## Krtap13-1 (Keratin-associated protein 13-1), Mus musculus

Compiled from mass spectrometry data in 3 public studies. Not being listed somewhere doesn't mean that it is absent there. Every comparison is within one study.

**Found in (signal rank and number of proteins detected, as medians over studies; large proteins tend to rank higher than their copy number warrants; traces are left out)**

- skin — no. 1000 of 5400 (2 studies, 920 to 1100)
- forepaw — no. 2000 of 3500 (1 study)

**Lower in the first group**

- RDEB vs wild type, 10 weeks old, in forepaws of mice: 3.4-fold (n=3)
- 4 weeks vs 1 week of age, in kidney of C57BL/6J mice: 2.9-fold (n=10)